# Ursodeoxycholic acid sulfate

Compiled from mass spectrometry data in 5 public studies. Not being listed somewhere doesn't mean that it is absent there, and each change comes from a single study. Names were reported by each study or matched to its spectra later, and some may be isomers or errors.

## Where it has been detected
* feces (Homo sapiens); 2 studies
* blood plasma (Homo sapiens); 2 studies
* cecum (Mus musculus); 1 study
* feces (microbial community with Homo sapiens); 1 study

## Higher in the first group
* week 4 vs week 1 after diagnosis [stool of people with primary Clostridioides difficile infection]: 3.5-fold (n=36)